Title: QCR6-1 – Cytochrome b-c1 complex subunit 6-1, mitochondrial in Arabidopsis thaliana

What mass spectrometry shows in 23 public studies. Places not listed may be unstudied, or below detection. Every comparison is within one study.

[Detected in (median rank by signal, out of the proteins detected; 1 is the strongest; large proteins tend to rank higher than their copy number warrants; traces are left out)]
- dry seed [no. 370 of 2800 (1 study)]
- cell suspension culture [no. 560 of 4800 (1 study)]
- leaf [no. 1000 of 2800 (4 studies, 690 to 1500)]
- seedling [no. 1200 of 2700 (6 studies, 430 to 4200)]
- cultured cells [no. 1700 of 5100 (2 studies, 870 to 2600)]
- whole plant [no. 2400 of 4800 (2 studies)]
- shoot [no. 2000 of 3100 (1 study)]

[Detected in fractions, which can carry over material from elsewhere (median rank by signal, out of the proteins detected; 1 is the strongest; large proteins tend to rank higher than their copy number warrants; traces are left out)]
- chloroplasts [no. 270 of 3700 (1 study)]
- leaf, membranes [no. 430 of 2600 (1 study)]
- leaf, thylakoid membranes [no. 570 of 2000 (1 study)]
- root, plasma membrane [no. 920 of 4800 (1 study)]

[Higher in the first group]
- gnat7 knockout vs wild type — rosette leaves of 7-week-old Arabidopsis thaliana Col-0 plants grown in short days — 1.5× (n=4)
- lincomycin vs untreated, in Col-0 — 6-day-old Arabidopsis thaliana Col-0 seedlings — 2.1× (n=3)
- lincomycin vs untreated, in gun1-102 mutant — 6-day-old Arabidopsis thaliana gun1-102 mutant seedlings — 3.1× (n=3)
- carbon starvation vs control with carbon, in atg7 knockout — Arabidopsis thaliana plants — 1.5× (n=4)

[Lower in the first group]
- snap33-1 mutant vs wild type — 12-day-old Arabidopsis thaliana seedlings — 2× (n=3)
- nitrogen starvation vs control with nitrogen — Arabidopsis thaliana Col-0 plants — 1.5× (n=4)
- nitrogen starvation vs control with nitrogen, in atg7 knockout — Arabidopsis thaliana plants — 1.6× (n=4)
- nitrogen starvation vs control with nitrogen, in atg8 nine-gene mutant — Arabidopsis thaliana plants — 2.2× (n=4)

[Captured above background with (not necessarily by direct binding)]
- MTF BirA mitochondrial pull-down vs wild-type control pull-down — streptavidin pull-downs of mitochondria from Arabidopsis thaliana root cell cultures — 2.2× (n=3)
- mRACE pull-down of MTF-labelled mitochondria vs wild-type negative control, root cultures — mRACE affinity purifications from Arabidopsis thaliana root cultures — 2.1× (n=3)